**Usp9y (Ubiquitin carboxyl-terminal hydrolase 9Y), Mus musculus**

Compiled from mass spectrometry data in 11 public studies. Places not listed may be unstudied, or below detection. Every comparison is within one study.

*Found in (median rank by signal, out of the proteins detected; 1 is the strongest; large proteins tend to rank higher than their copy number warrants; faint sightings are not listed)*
• Th2 cells  #2200 of 7100 (1 study)
• cytotoxic T cells  #2500 of 6800 (2 studies, 2300 to 2600)
• testis  #2800 of 7800 (4 studies, 710 to 5600)
• gonadal white adipocytes  #3700 of 7600 (1 study)
• left ventricle  #3200 of 4800 (1 study)

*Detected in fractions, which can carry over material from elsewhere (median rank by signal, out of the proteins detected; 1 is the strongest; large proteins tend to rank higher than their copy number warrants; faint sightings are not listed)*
• striatum, synaptosomes  #2000 of 7800 (1 study)

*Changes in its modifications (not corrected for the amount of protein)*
• S1609 phosphorylation (F8VPU6): dexamethasone vs untreated, both insulin-stimulated [mouse 3T3-L1 adipocytes differentiated in culture]: 2x lower (n=4)
• S1609 phosphorylation (F8VPU6): dexamethasone vs untreated, both unstimulated [mouse 3T3-L1 adipocytes differentiated in culture]: 2x lower (n=4)